## SDHB, Succinate dehydrogenase [ubiquinone] iron-sulfur subunit, mitochondrial, Gallus gallus

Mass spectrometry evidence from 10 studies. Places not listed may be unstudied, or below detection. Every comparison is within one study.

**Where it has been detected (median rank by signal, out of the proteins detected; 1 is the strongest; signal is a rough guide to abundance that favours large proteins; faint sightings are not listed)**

• liver | no. 320 of 5300 (1 study)
• brain | no. 570 of 6300 (1 study)
• DT40 cells | no. 840 of 5100 (2 studies, 760 to 920)
• chondrogenic micromass culture | no. 1000 of 5900 (1 study)
• breast muscle | no. 500 of 1300 (1 study)
• bursa of Fabricius (Gallus gallus with Reticuloendotheliosis virus) | no. 1400 of 5600 (1 study)
• midbrain | no. 1900 of 5800 (1 study)

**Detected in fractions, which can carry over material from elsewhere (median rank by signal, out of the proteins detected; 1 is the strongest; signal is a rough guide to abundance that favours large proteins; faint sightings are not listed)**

• pectoralis major muscle, sarcoplasmic reticulum | no. 130 of 1700 (1 study)

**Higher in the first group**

• day 6 vs day 1 of chondrogenic culture [chondrogenic micromass cultures from chicken embryonic limb bud chondroprogenitor cells]: 1.8× (n=3)

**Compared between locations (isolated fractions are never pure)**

• migrasomes (trypsin) vs cell body [Gallus gallus embryo cells]: 2.5× higher (n=2)